Pseudomonas aeruginosa PA4907 (Probable short-chain dehydrogenase) [Q9HUQ6]

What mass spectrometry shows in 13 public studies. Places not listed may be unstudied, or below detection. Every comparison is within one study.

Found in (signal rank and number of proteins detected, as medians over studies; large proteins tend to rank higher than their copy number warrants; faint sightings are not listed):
cultured cells  no. 310 of 2800 (9 studies, middle half 250 to 610)
intracellular in epithelial cells (Pseudomonas aeruginosa with Homo sapiens)  no. 680 of 4200 (1 study)
cultured cells (Pseudomonas aeruginosa with Pseudomonas phage phiKZ)  no. 680 of 3000 (2 studies, 630 to 720)
cultured cells (Pseudomonas aeruginosa with Pseudomonas phage WCHPA-P1)  no. 740 of 3400 (1 study)

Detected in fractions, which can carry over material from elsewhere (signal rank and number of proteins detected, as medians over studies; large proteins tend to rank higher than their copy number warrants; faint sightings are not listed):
cultured cells, soluble fraction  no. 380 of 2200 (1 study)

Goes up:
oxaborole-resistant mutant 10 vs wild type [Pseudomonas aeruginosa cultured in LB medium to early stationary phase]: 1.7-fold (n=4)
oxaborole-resistant mutant 11 vs wild type [Pseudomonas aeruginosa cultured in LB medium to early stationary phase]: 1.8-fold (n=4)

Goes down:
carbenicillin (4 h) vs untreated 4 h control [Pseudomonas aeruginosa clinical isolate LESB58 grown in cation-adjusted Mueller-Hinton broth]: 1.6-fold (n=4)